== Proteome of female human umbilical vein endothelial cells transfected with a scrambled antisense oligonucleotide (1 to 464 of 6500) ==

Endothelial cells were isolated from umbilical veins of female newborns from normotensive pregnancies and grown in culture. They were transfected with a scrambled antisense oligonucleotide for 48 hours as the control for knockdown of MANCR (LINC00704). MANCR is a long non-coding RNA tied to mitosis and is reduced in endothelial cells from preeclamptic pregnancies. Whole-cell lysates were analysed by label-free mass spectrometry.

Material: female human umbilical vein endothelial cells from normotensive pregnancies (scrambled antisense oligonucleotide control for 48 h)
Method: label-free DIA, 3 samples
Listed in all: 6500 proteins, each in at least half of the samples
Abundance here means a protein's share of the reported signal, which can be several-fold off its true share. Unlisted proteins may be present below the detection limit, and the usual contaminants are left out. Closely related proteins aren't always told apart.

1. EEF1A1 Elongation factor 1-alpha 1	2.3%
2. VIM Vimentin	2%
3. H2AC11/H2AC12/H2AC14/… Histone H2A type 1	1.8%
4. H2BC12L Histone H2B type F-S	1.7%
5. ACTB Actin, cytoplasmic 1	1.3%
6. H2AX Histone H2AX	1.2%
7. ANXA2 Annexin A2	1.2%
8. PFN1 Profilin-1	1.1%
9. GAPDH Glyceraldehyde-3-phosphate dehydrogenase	1.1%
10. TUBA4A Tubulin alpha-4A chain	0.8%
11. YWHAE 14-3-3 protein epsilon	0.77%
12. ACTBL2 Beta-actin-like protein 2	0.72%
13. RPLP1 Large ribosomal subunit protein P1	0.71%
14. TUBA1C Tubulin alpha-1C chain	0.64%
15. TUBB Tubulin beta chain	0.64%
16. TUBB6 Tubulin beta-6 chain	0.62%
17. ENO1 Alpha-enolase	0.49%
18. H3-7 Histone H3-7	0.48%
19. MSN Moesin	0.46%
20. ILF3 Interleukin enhancer-binding factor 3	0.46%
21. FLNA Filamin-A	0.44%
22. TUBB3 Tubulin beta-3 chain	0.43%
23. LGALS1 Galectin-1	0.42%
24. TGM2 Protein-glutamine gamma-glutamyltransferase 2	0.38%
25. RPLP2 Large ribosomal subunit protein P2	0.38%
26. ANXA1 Annexin A1	0.37%
27. RPL31 Large ribosomal subunit protein eL31	0.36%
28. HSP90AA1 Heat shock protein HSP 90-alpha	0.36%
29. PPIA Peptidyl-prolyl cis-trans isomerase A	0.35%
30. H4C1 Histone H4	0.34%
31. ALDOA Fructose-bisphosphate aldolase A	0.32%
32. PKM Pyruvate kinase PKM	0.31%
33. MYL6 Myosin light polypeptide 6	0.31%
34. NPM1 Nucleophosmin	0.31%
35. HSPA5 Endoplasmic reticulum chaperone BiP	0.31%
36. HSP90AB1 Heat shock protein HSP 90-beta	0.3%
37. HSPA8 Heat shock cognate 71 kDa protein	0.29%
38. RPS7 Small ribosomal subunit protein eS7	0.28%
39. TPI1 Triosephosphate isomerase	0.28%
40. EIF5A Eukaryotic translation initiation factor 5A-1	0.28%
41. CFL1 Cofilin-1	0.27%
42. RPS16 Small ribosomal subunit protein uS9	0.27%
43. ANXA5 Annexin A5	0.26%
44. HSPB1 Heat shock protein beta-1	0.26%
45. S100A11 Protein S100-A11	0.26%
46. TXNDC5 Thioredoxin domain-containing protein 5	0.26%
47. EIF4A1 Eukaryotic initiation factor 4A-I	0.24%
48. LDHA L-lactate dehydrogenase A chain	0.24%
49. CALR Calreticulin	0.24%
50. MYH9 Myosin-9	0.23%
51. TMSB4X Thymosin beta-4	0.23%
52. PDIA3 Protein disulfide-isomerase A3	0.23%
53. HNRNPA1 Heterogeneous nuclear ribonucleoprotein A1	0.22%
54. ACTN4 Alpha-actinin-4	0.22%
55. HSP90AB4P Putative heat shock protein HSP 90-beta 4	0.22%
56. PGAM1 Phosphoglycerate mutase 1	0.22%
57. RPL3 Large ribosomal subunit protein uL3	0.22%
58. HNRNPK Heterogeneous nuclear ribonucleoprotein K	0.21%
59. HSP90B1 Endoplasmin	0.21%
60. RPL7 Large ribosomal subunit protein uL30	0.21%
61. AP2M1 AP-2 complex subunit mu	0.2%
62. RPS2 Small ribosomal subunit protein uS5	0.2%
63. MDH2 Malate dehydrogenase, mitochondrial	0.2%
64. RPL15 Large ribosomal subunit protein eL15	0.2%
65. PRDX1 Peroxiredoxin-1	0.2%
66. EEF2 Elongation factor 2	0.2%
67. ATP5F1B ATP synthase F(1) complex subunit beta, mitochondrial	0.2%
68. NCL Nucleolin	0.19%
69. TUBB4A Tubulin beta-4A chain	0.19%
70. HSPD1 60 kDa heat shock protein, mitochondrial	0.19%
71. RPS10 Small ribosomal subunit protein eS10	0.19%
72. S100A6 Protein S100-A6	0.18%
73. RPL4 Large ribosomal subunit protein uL4	0.18%
74. GSTP1 Glutathione S-transferase P	0.18%
75. RPS13 Small ribosomal subunit protein uS15	0.17%
76. TMSB10 Thymosin beta-10	0.17%
77. HSPE1 10 kDa heat shock protein, mitochondrial	0.17%
78. YWHAZ 14-3-3 protein zeta/delta	0.16%
79. CLTC Clathrin heavy chain 1	0.16%
80. HNRNPC Heterogeneous nuclear ribonucleoproteins C1/C2	0.16%
81. GPI Glucose-6-phosphate isomerase	0.16%
82. EEF1G Elongation factor 1-gamma	0.16%
83. RPLP0 Large ribosomal subunit protein uL10	0.16%
84. WARS1 Tryptophan--tRNA ligase, cytoplasmic	0.16%
85. RPL6 Large ribosomal subunit protein eL6	0.15%
86. B2M Beta-2-microglobulin	0.15%
87. RPS4X Small ribosomal subunit protein eS4, X isoform	0.15%
88. RPL13 Large ribosomal subunit protein eL13	0.15%
89. SERPINH1 Serpin H1	0.15%
90. CLIC1 Chloride intracellular channel protein 1	0.15%
91. MX1 Interferon-induced GTP-binding protein Mx1	0.15%
92. TKT Transketolase	0.15%
93. FLNB Filamin-B	0.15%
94. HNRNPA2B1 Heterogeneous nuclear ribonucleoproteins A2/B1	0.15%
95. PDIA6 Protein disulfide-isomerase A6	0.15%
96. HNRNPU Heterogeneous nuclear ribonucleoprotein U	0.14%
97. NME1 Nucleoside diphosphate kinase A	0.14%
98. RPL18 Large ribosomal subunit protein eL18	0.14%
99. RPS18 Small ribosomal subunit protein uS13	0.14%
100. RPS24 Small ribosomal subunit protein eS24	0.14%
101. PGK1 Phosphoglycerate kinase 1	0.14%
102. MT2A Metallothionein-2	0.14%
103. S100A10 Protein S100-A10	0.14%
104. SERPINE1 Plasminogen activator inhibitor 1	0.14%
105. GDI2 Rab GDP dissociation inhibitor beta	0.14%
106. RPL9 Large ribosomal subunit protein uL6	0.13%
107. RPL24 Large ribosomal subunit protein eL24	0.13%
108. RPL28 Large ribosomal subunit protein eL28	0.13%
109. RPL23 Large ribosomal subunit protein uL14	0.13%
110. RPL17 Large ribosomal subunit protein uL22	0.13%
111. RPSA Small ribosomal subunit protein uS2	0.13%
112. RPL14 Large ribosomal subunit protein eL14	0.13%
113. NME2 Nucleoside diphosphate kinase B	0.13%
114. HSPH1 Heat shock protein 105 kDa	0.13%
115. VCP Transitional endoplasmic reticulum ATPase	0.13%
116. PRDX6 Peroxiredoxin-6	0.13%
117. TUBA3E Tubulin alpha-3E chain	0.12%
118. LDHB L-lactate dehydrogenase B chain	0.12%
119. RPS23 Small ribosomal subunit protein uS12	0.12%
120. TAGLN2 Transgelin-2	0.12%
121. SLC25A5 ADP/ATP translocase 2	0.12%
122. RACK1 Small ribosomal subunit protein RACK1	0.12%
123. PSMB4 Proteasome subunit beta type-4	0.12%
124. HSPA9 Stress-70 protein, mitochondrial	0.12%
125. TPT1 Translationally-controlled tumor protein	0.12%
126. RPL30 Large ribosomal subunit protein eL30	0.12%
127. NACA Nascent polypeptide-associated complex subunit alpha, muscle-specific form	0.12%
128. RPL8 Large ribosomal subunit protein uL2	0.12%
129. CAVIN1 Caveolae-associated protein 1	0.12%
130. CALM1/CALM2/CALM3 Calmodulin-1	0.12%
131. RPL5 Large ribosomal subunit protein uL18	0.12%
132. PTBP1 Polypyrimidine tract-binding protein 1	0.12%
133. XRCC6 X-ray repair cross-complementing protein 6	0.12%
134. CCT5 T-complex protein 1 subunit epsilon	0.11%
135. RPL7A Large ribosomal subunit protein eL8	0.11%
136. LRRC59 Leucine-rich repeat-containing protein 59	0.11%
137. RPS3 Small ribosomal subunit protein uS3	0.11%
138. RPL27A Large ribosomal subunit protein uL15	0.11%
139. HNRNPD Heterogeneous nuclear ribonucleoprotein D0	0.11%
140. RPS26 Small ribosomal subunit protein eS26	0.11%
141. FAU Ubiquitin-like FUBI-ribosomal protein eS30 fusion protein	0.11%
142. PTGES3 Prostaglandin E synthase 3	0.11%
143. RPS9 Small ribosomal subunit protein uS4	0.11%
144. RPL11 Large ribosomal subunit protein uL5	0.11%
145. MYL9 Myosin regulatory light polypeptide 9	0.11%
146. RPL12 Large ribosomal subunit protein uL11	0.11%
147. CAPNS1 Calpain small subunit 1	0.11%
148. TXNRD1 Thioredoxin reductase 1, cytoplasmic	0.11%
149. RPL21 Large ribosomal subunit protein eL21	0.1%
150. PCBP1 Poly(rC)-binding protein 1	0.1%
151. PNP Purine nucleoside phosphorylase	0.1%
152. AHNAK Neuroblast differentiation-associated protein AHNAK	0.1%
153. PSAP Prosaposin	0.1%
154. THBS1 Thrombospondin-1	0.1%
155. P4HB Protein disulfide-isomerase	0.1%
156. DDX39B Spliceosome RNA helicase DDX39B	0.1%
157. PRDX3 Thioredoxin-dependent peroxide reductase, mitochondrial	0.1%
158. RPS5 Small ribosomal subunit protein uS7	0.099%
159. TLN1 Talin-1	0.098%
160. RAB1A Ras-related protein Rab-1A	0.098%
161. RPS17 Small ribosomal subunit protein eS17	0.098%
162. CTSB Cathepsin B	0.097%
163. MCAM Cell surface glycoprotein MUC18	0.096%
164. HNRNPF Heterogeneous nuclear ribonucleoprotein F	0.096%
165. RPS25 Small ribosomal subunit protein eS25	0.096%
166. HMGB1 High mobility group protein B1	0.095%
167. PCBP2 Poly(rC)-binding protein 2	0.094%
168. GANAB Neutral alpha-glucosidase AB	0.094%
169. CCT2 T-complex protein 1 subunit beta	0.094%
170. WDR1 WD repeat-containing protein 1	0.092%
171. SNRPE Small nuclear ribonucleoprotein E	0.091%
172. FERMT3 Fermitin family homolog 3	0.09%
173. LYPLA2 Acyl-protein thioesterase 2	0.09%
174. PPIB Peptidyl-prolyl cis-trans isomerase B	0.09%
175. PRXL2A Peroxiredoxin-like 2A	0.09%
176. RPL22 Large ribosomal subunit protein eL22	0.089%
177. ATP5F1A ATP synthase F(1) complex subunit alpha, mitochondrial	0.089%
178. TUBB4B Tubulin beta-4B chain	0.088%
179. RAP1A Ras-related protein Rap-1A	0.088%
180. CCT3 T-complex protein 1 subunit gamma	0.088%
181. RPL27 Large ribosomal subunit protein eL27	0.087%
182. FABP5 Fatty acid-binding protein 5	0.086%
183. CAV1 Caveolin-1	0.086%
184. EEF1B2 Elongation factor 1-beta	0.086%
185. ARF5 ADP-ribosylation factor 5	0.086%
186. RPS19 Small ribosomal subunit protein eS19	0.085%
187. RPS8 Small ribosomal subunit protein eS8	0.085%
188. RPL10A Large ribosomal subunit protein uL1	0.085%
189. PAFAH1B2 Platelet-activating factor acetylhydrolase IB subunit alpha2	0.085%
190. HNRNPM Heterogeneous nuclear ribonucleoprotein M	0.084%
191. PARP10 Protein mono-ADP-ribosyltransferase PARP10	0.083%
192. RPL10 Large ribosomal subunit protein uL16	0.083%
193. YWHAG 14-3-3 protein gamma	0.083%
194. PLS3 Plastin-3	0.083%
195. UBA1 Ubiquitin-like modifier-activating enzyme 1	0.083%
196. NAMPT Nicotinamide phosphoribosyltransferase	0.082%
197. RPS3A Small ribosomal subunit protein eS1	0.082%
198. PABPC1 Polyadenylate-binding protein 1	0.082%
199. RPS12 Small ribosomal subunit protein eS12	0.082%
200. CAP1 Adenylyl cyclase-associated protein 1	0.081%
201. YWHAQ 14-3-3 protein theta	0.081%
202. EIF1 Eukaryotic translation initiation factor 1	0.081%
203. PSME1 Proteasome activator complex subunit 1	0.081%
204. PSME2 Proteasome activator complex subunit 2	0.081%
205. RPL35A Large ribosomal subunit protein eL33	0.08%
206. RPS20 Small ribosomal subunit protein uS10	0.08%
207. CAPZA1 F-actin-capping protein subunit alpha-1	0.079%
208. RPS14 Small ribosomal subunit protein uS11	0.079%
209. ILF2 Interleukin enhancer-binding factor 2	0.078%
210. RPL35 Large ribosomal subunit protein uL29	0.078%
211. ACLY ATP-citrate synthase	0.078%
212. ARPC3 Actin-related protein 2/3 complex subunit 3	0.078%
213. RPL26 Large ribosomal subunit protein uL24	0.077%
214. RPL13A Large ribosomal subunit protein uL13	0.077%
215. HLA-A HLA class I histocompatibility antigen, A alpha chain	0.077%
216. CAVIN2 Caveolae-associated protein 2	0.077%
217. RPL23A Large ribosomal subunit protein uL23	0.077%
218. ACTN1 Alpha-actinin-1	0.076%
219. RAN GTP-binding nuclear protein Ran	0.076%
220. PSMD7 26S proteasome non-ATPase regulatory subunit 7	0.076%
221. PRDX2 Peroxiredoxin-2	0.076%
222. PGLS 6-phosphogluconolactonase	0.075%
223. RAB10 Ras-related protein Rab-10	0.074%
224. ACTR3 Actin-related protein 3	0.074%
225. ITGB1 Integrin beta-1	0.074%
226. EFEMP1 EGF-containing fibulin-like extracellular matrix protein 1	0.074%
227. IPO5 Importin-5	0.074%
228. RHOB Rho-related GTP-binding protein RhoB	0.073%
229. GLRX3 Glutaredoxin-3	0.073%
230. LAMP2 Lysosome-associated membrane glycoprotein 2	0.073%
231. H1-1 Histone H1.1	0.073%
232. LMNA Prelamin-A/C	0.072%
233. HNRNPA3 Heterogeneous nuclear ribonucleoprotein A3	0.072%
234. MYL12A Myosin regulatory light chain 12A	0.071%
235. MVP Major vault protein	0.071%
236. CD59 CD59 glycoprotein	0.071%
237. KPNB1 Importin subunit beta-1	0.071%
238. RAB11B Ras-related protein Rab-11B	0.071%
239. RPL29 Large ribosomal subunit protein eL29	0.071%
240. ARHGDIB Rho GDP-dissociation inhibitor 2	0.07%
241. CCT8 T-complex protein 1 subunit theta	0.07%
242. CCT4 T-complex protein 1 subunit delta	0.07%
243. FH Fumarate hydratase, mitochondrial	0.07%
244. FSCN1 Fascin	0.07%
245. TUFM Elongation factor Tu, mitochondrial	0.069%
246. HNRNPL Heterogeneous nuclear ribonucleoprotein L	0.069%
247. COTL1 Coactosin-like protein	0.069%
248. ACTR1A Alpha-centractin	0.069%
249. PAICS Bifunctional phosphoribosylaminoimidazole carboxylase/phosphoribosylaminoimidazole succinocarboxamide synthetase	0.069%
250. SH3BGRL3 SH3 domain-binding glutamic acid-rich-like protein 3	0.068%
251. NAP1L1 Nucleosome assembly protein 1-like 1	0.068%
252. ISG15 Ubiquitin-like protein ISG15	0.068%
253. TXN Thioredoxin	0.068%
254. RPL18A Large ribosomal subunit protein eL20	0.068%
255. PGD 6-phosphogluconate dehydrogenase, decarboxylating	0.067%
256. PRCP Lysosomal Pro-X carboxypeptidase	0.067%
257. RPL34 Large ribosomal subunit protein eL34	0.066%
258. STIP1 Stress-induced-phosphoprotein 1	0.066%
259. SRPK1 SRSF protein kinase 1	0.065%
260. H2BC21 Histone H2B type 2-E	0.065%
261. SRSF3 Serine/arginine-rich splicing factor 3	0.065%
262. MYO1C Unconventional myosin-Ic	0.065%
263. PROCR Endothelial protein C receptor	0.064%
264. EIF4H Eukaryotic translation initiation factor 4H	0.064%
265. HMGB3 High mobility group protein B3	0.064%
266. SERPINB9 Serpin B9	0.064%
267. RTRAF RNA transcription, translation and transport factor protein	0.063%
268. KIF5B Kinesin-1 heavy chain	0.063%
269. DDX5 Probable ATP-dependent RNA helicase DDX5	0.063%
270. PECAM1 Platelet endothelial cell adhesion molecule	0.063%
271. ARPC4 Actin-related protein 2/3 complex subunit 4	0.063%
272. RPS27A Ubiquitin-ribosomal protein eS31 fusion protein	0.062%
273. SSB Lupus La protein	0.062%
274. RPS29 Small ribosomal subunit protein uS14	0.062%
275. CAPZA2 F-actin-capping protein subunit alpha-2	0.062%
276. TPM1 Tropomyosin alpha-1 chain	0.062%
277. RAB5C Ras-related protein Rab-5C	0.062%
278. H1-3 Histone H1.3	0.062%
279. CYB5R3 NADH-cytochrome b5 reductase 3	0.062%
280. ERH Enhancer of rudimentary homolog	0.062%
281. FASN Fatty acid synthase	0.061%
282. LAP3 Cytosol aminopeptidase	0.061%
283. CDC5L Cell division cycle 5-like protein	0.061%
284. XRCC5 X-ray repair cross-complementing protein 5	0.061%
285. DDX3X ATP-dependent RNA helicase DDX3X	0.061%
286. ESD S-formylglutathione hydrolase	0.061%
287. ABRACL Costars family protein ABRACL	0.061%
288. CANX Calnexin	0.061%
289. SNRPD3 Small nuclear ribonucleoprotein Sm D3	0.06%
290. HNRNPAB Heterogeneous nuclear ribonucleoprotein A/B	0.06%
291. CORO1C Coronin-1C	0.06%
292. COMMD3 COMM domain-containing protein 3	0.059%
293. UCHL1 Ubiquitin carboxyl-terminal hydrolase isozyme L1	0.059%
294. PTMA Prothymosin alpha	0.058%
295. PA2G4 Proliferation-associated protein 2G4	0.058%
296. RPS11 Small ribosomal subunit protein uS17	0.058%
297. RARS1 Arginine--tRNA ligase, cytoplasmic	0.058%
298. RHOA Transforming protein RhoA	0.058%
299. H1-5 Histone H1.5	0.058%
300. PHB1 Prohibitin 1	0.058%
301. PSMA2 Proteasome subunit alpha type-2	0.058%
302. RPS21 Small ribosomal subunit protein eS21	0.058%
303. RPS15 Small ribosomal subunit protein uS19	0.057%
304. HSPA4 Heat shock 70 kDa protein 4	0.057%
305. RPS27 Small ribosomal subunit protein eS27	0.057%
306. TALDO1 Transaldolase	0.057%
307. PFKP ATP-dependent 6-phosphofructokinase, platelet type	0.057%
308. CALD1 Caldesmon	0.057%
309. RPS6 Small ribosomal subunit protein eS6	0.057%
310. GNAI2 Guanine nucleotide-binding protein G(i) subunit alpha-2	0.057%
311. ANXA6 Annexin A6	0.056%
312. CBX3 Chromobox protein homolog 3	0.056%
313. RPS15A Small ribosomal subunit protein uS8	0.056%
314. APRT Adenine phosphoribosyltransferase	0.056%
315. G6PD Glucose-6-phosphate 1-dehydrogenase	0.056%
316. RFTN1 Raftlin	0.056%
317. CCT7 T-complex protein 1 subunit eta	0.056%
318. SEC13 Protein SEC13 homolog	0.056%
319. ARPC1B Actin-related protein 2/3 complex subunit 1B	0.056%
320. HSPG2 Basement membrane-specific heparan sulfate proteoglycan core protein	0.055%
321. RPL32 Large ribosomal subunit protein eL32	0.055%
322. TCP1 T-complex protein 1 subunit alpha	0.055%
323. HADHA Trifunctional enzyme subunit alpha, mitochondrial	0.055%
324. MATR3 Matrin-3	0.055%
325. EIF2S1 Eukaryotic translation initiation factor 2 subunit 1	0.055%
326. ACTR2 Actin-related protein 2	0.055%
327. TPM4 Tropomyosin alpha-4 chain	0.055%
328. NUBP2 Cytosolic Fe-S cluster assembly factor NUBP2	0.055%
329. RNH1 Ribonuclease inhibitor	0.055%
330. DDX21 Nucleolar RNA helicase 2	0.055%
331. HMGA1 High mobility group protein HMG-I/HMG-Y	0.054%
332. CKAP4 Cytoskeleton-associated protein 4	0.054%
333. PDIA4 Protein disulfide-isomerase A4	0.054%
334. COPG1 Coatomer subunit gamma-1	0.054%
335. VCL Vinculin	0.054%
336. EEF1D Elongation factor 1-delta	0.054%
337. CS Citrate synthase, mitochondrial	0.054%
338. ARPC5 Actin-related protein 2/3 complex subunit 5	0.054%
339. DYNC1H1 Cytoplasmic dynein 1 heavy chain 1	0.054%
340. PRMT1 Protein arginine N-methyltransferase 1	0.054%
341. COPB2 Coatomer subunit beta'	0.054%
342. VWF von Willebrand factor	0.054%
343. GFM1 Elongation factor G, mitochondrial	0.053%
344. PSMD2 26S proteasome non-ATPase regulatory subunit 2	0.053%
345. KPNA3 Importin subunit alpha-4	0.052%
346. CDC42 Cell division control protein 42 homolog	0.052%
347. CSRP1 Cysteine and glycine-rich protein 1	0.052%
348. SAMD9 Sterile alpha motif domain-containing protein 9	0.052%
349. ITGA5 Integrin alpha-5	0.052%
350. IFI35 Interferon-induced 35 kDa protein	0.051%
351. SRP14 Signal recognition particle 14 kDa protein	0.051%
352. PSMA1 Proteasome subunit alpha type-1	0.051%
353. URB1 Nucleolar pre-ribosomal-associated protein 1	0.05%
354. YWHAB 14-3-3 protein beta/alpha	0.05%
355. GPX1 Glutathione peroxidase 1	0.05%
356. CD9 CD9 antigen	0.05%
357. C11orf68 UPF0696 protein C11orf68	0.05%
358. C1QBP Complement component 1 Q subcomponent-binding protein, mitochondrial	0.05%
359. CLIC4 Chloride intracellular channel protein 4	0.05%
360. LDLRAP1 Low density lipoprotein receptor adapter protein 1	0.049%
361. POLR2F DNA-directed RNA polymerases I, II, and III subunit RPABC2	0.049%, detected in 2 of 3
362. SET Protein SET	0.049%
363. RUVBL1 RuvB-like 1	0.049%
364. FKBP1A Peptidyl-prolyl cis-trans isomerase FKBP1A	0.048%
365. PSMA5 Proteasome subunit alpha type-5	0.048%
366. HSD17B12 Very-long-chain 3-oxoacyl-CoA reductase	0.048%
367. FARSB Phenylalanine--tRNA ligase beta subunit	0.048%
368. AKAP12 A-kinase anchor protein 12	0.048%
369. PABPC4 Polyadenylate-binding protein 4	0.048%
370. ARHGAP24 Rho GTPase-activating protein 24	0.048%
371. MYO5A Unconventional myosin-Va	0.047%
372. DHX9 ATP-dependent RNA helicase A	0.047%
373. FLNC Filamin-C	0.047%
374. GART Trifunctional purine biosynthetic protein adenosine-3	0.047%
375. MYDGF Myeloid-derived growth factor	0.047%
376. IQGAP1 Ras GTPase-activating-like protein IQGAP1	0.047%
377. SOD1 Superoxide dismutase [Cu-Zn]	0.047%
378. ARF3 ADP-ribosylation factor 3	0.047%
379. CCT6A T-complex protein 1 subunit zeta	0.047%
380. ANPEP Aminopeptidase N	0.047%
381. KHDRBS1 KH domain-containing, RNA-binding, signal transduction-associated protein 1	0.046%
382. PUF60 Poly(U)-binding-splicing factor PUF60	0.046%
383. RPN1 Dolichyl-diphosphooligosaccharide--protein glycosyltransferase subunit 1	0.046%
384. YBX3 Y-box-binding protein 3	0.045%
385. SPTAN1 Spectrin alpha chain, non-erythrocytic 1	0.045%
386. ICAM2 Intercellular adhesion molecule 2	0.045%
387. FAM91A1 Protein FAM91A1	0.045%
388. DSTN Destrin	0.045%
389. ARHGDIA Rho GDP-dissociation inhibitor 1	0.045%
390. CARM1 Histone-arginine methyltransferase CARM1	0.045%
391. DLD Dihydrolipoyl dehydrogenase, mitochondrial	0.045%
392. EIF2S3 Eukaryotic translation initiation factor 2 subunit 3	0.045%
393. ATP5MF ATP synthase F(0) complex subunit f, mitochondrial	0.044%
394. ERP29 Endoplasmic reticulum resident protein 29	0.044%
395. MYOF Myoferlin	0.044%
396. PARK7 Parkinson disease protein 7	0.044%
397. RAC2 Ras-related C3 botulinum toxin substrate 2	0.044%
398. PRKCSH Glucosidase 2 subunit beta	0.044%
399. GARS1 Glycine--tRNA ligase	0.043%
400. CAPN2 Calpain-2 catalytic subunit	0.043%
401. MTPN Myotrophin	0.043%
402. DNAJA1 DnaJ homolog subfamily A member 1	0.043%
403. RAB1B Ras-related protein Rab-1B	0.043%
404. PSMC6 26S proteasome regulatory subunit 10B	0.043%
405. LARP1 La-related protein 1	0.043%
406. G3BP1 Ras GTPase-activating protein-binding protein 1	0.043%
407. PEA15 Astrocytic phosphoprotein PEA-15	0.043%
408. BANF1 Barrier-to-autointegration factor	0.042%
409. MDH1 Malate dehydrogenase, cytoplasmic	0.042%
410. PLEC Plectin	0.042%
411. IPO7 Importin-7	0.042%
412. EIF3L Eukaryotic translation initiation factor 3 subunit L	0.042%
413. ENG Endoglin	0.042%
414. FKBP10 Peptidyl-prolyl cis-trans isomerase FKBP10	0.042%
415. UFM1 Ubiquitin-fold modifier 1	0.042%
416. SNRPB Small nuclear ribonucleoprotein-associated proteins B and B'	0.042%
417. SEPTIN2 Septin-2	0.041%
418. COPA Coatomer subunit alpha	0.041%
419. RPN2 Dolichyl-diphosphooligosaccharide--protein glycosyltransferase subunit 2	0.041%
420. CYCS Cytochrome c	0.041%
421. NEDD8 Ubiquitin-like protein NEDD8	0.041%
422. EIF3A Eukaryotic translation initiation factor 3 subunit A	0.041%
423. GNG12 Guanine nucleotide-binding protein G(I)/G(S)/G(O) subunit gamma-12	0.041%
424. DBI Acyl-CoA-binding protein	0.041%
425. PSMD11 26S proteasome non-ATPase regulatory subunit 11	0.04%
426. RPL36 Large ribosomal subunit protein eL36	0.04%
427. UBE2N Ubiquitin-conjugating enzyme E2 N	0.04%
428. HYOU1 Hypoxia up-regulated protein 1	0.04%
429. RCN1 Reticulocalbin-1	0.04%
430. DDOST Dolichyl-diphosphooligosaccharide--protein glycosyltransferase 48 kDa subunit	0.04%
431. VAT1 Synaptic vesicle membrane protein VAT-1 homolog	0.04%
432. ACAT1 Acetyl-CoA acetyltransferase, mitochondrial	0.04%
433. SLC25A6 ADP/ATP translocase 3	0.04%
434. IDH2 Isocitrate dehydrogenase [NADP], mitochondrial	0.04%
435. PSMB2 Proteasome subunit beta type-2	0.039%
436. NPC2 NPC intracellular cholesterol transporter 2	0.039%
437. PRDX5 Peroxiredoxin-5, mitochondrial	0.039%
438. TBL3 Transducin beta-like protein 3	0.039%
439. RPL19 Large ribosomal subunit protein eL19	0.039%
440. HNRNPH1 Heterogeneous nuclear ribonucleoprotein H	0.039%
441. CNN2 Calponin-2	0.039%
442. HINT1 Adenosine 5'-monophosphoramidase HINT1	0.039%
443. GOT2 Aspartate aminotransferase, mitochondrial	0.039%
444. GLO1 Lactoylglutathione lyase	0.039%
445. TRIM56 E3 ubiquitin-protein ligase TRIM56	0.039%
446. PPP2R1A Serine/threonine-protein phosphatase 2A 65 kDa regulatory subunit A alpha isoform	0.038%
447. RALA Ras-related protein Ral-A	0.038%
448. SLC25A3 Solute carrier family 25 member 3	0.038%
449. RAB7A Ras-related protein Rab-7a	0.038%
450. CNBP CCHC-type zinc finger nucleic acid binding protein	0.038%
451. LRPPRC Leucine-rich PPR motif-containing protein, mitochondrial	0.038%
452. SFPQ Splicing factor, proline- and glutamine-rich	0.038%
453. COPB1 Coatomer subunit beta	0.037%
454. HLA-B HLA class I histocompatibility antigen, B alpha chain	0.037%
455. MAP4 Microtubule-associated protein 4	0.037%
456. BTF3 Transcription factor BTF3	0.037%
457. DHX15 ATP-dependent RNA helicase DHX15	0.037%
458. AKR1A1 Aldo-keto reductase family 1 member A1	0.037%
459. GNB1 Guanine nucleotide-binding protein G(I)/G(S)/G(T) subunit beta-1	0.037%
460. SUMO3 Small ubiquitin-related modifier 3	0.037%
461. ESYT1 Extended synaptotagmin-1	0.037%
462. SNRPGP15/SNRPG Putative small nuclear ribonucleoprotein G-like protein 15	0.037%
463. ZYX Zyxin	0.037%
464. MAPRE1 Microtubule-associated protein RP/EB family member 1	0.036%

The top of the list holds the usual abundant cytoskeletal and housekeeping proteins, including vimentin, cytoplasmic actin, profilin-1, several tubulins and translation elongation factor 1-alpha, together with glycolytic enzymes such as GAPDH, alpha-enolase and aldolase A. Annexins A1, A2 and A5, galectin-1 and transglutaminase 2 are also highly ranked, as expected of cultured endothelial cells. Histones appear near the top because the lysate includes nuclear material.